TG 16:0_22:5_22:6

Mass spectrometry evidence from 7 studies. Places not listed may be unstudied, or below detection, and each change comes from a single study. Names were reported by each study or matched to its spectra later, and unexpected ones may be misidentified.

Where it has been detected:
- dorsolateral prefrontal cortex (Homo sapiens) [1 study]
- adrenal gland (Mus musculus) [1 study]
- kidney (Mus musculus) [1 study]
- skeletal muscle (Mus musculus) [1 study]
- small intestine (Mus musculus) [1 study]
- testis (Mus musculus) [1 study]
- basal ganglia (Mus musculus) [1 study]
- cerebellum (Mus musculus) [1 study]
- cerebral cortex (Mus musculus) [1 study]
- hippocampus (Mus musculus) [1 study]
- hypothalamus (Mus musculus) [1 study]
- medulla (Mus musculus) [1 study]
- midbrain (Mus musculus) [1 study]
- olfactory bulb (Mus musculus) [1 study]
- pons (Mus musculus) [1 study]
- thalamus (Mus musculus) [1 study]
- retina (Mus musculus) [1 study]
- liver (Mus musculus) [1 study]
- CD8+ T cells (Mus musculus) [1 study]

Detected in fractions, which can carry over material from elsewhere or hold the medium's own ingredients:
- skeletal muscle, mitochondria (Mus musculus) [1 study]

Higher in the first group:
- LPS (5 h) vs vehicle, in liver of pregnant mice at gestational day 17: 1.6x (n=7)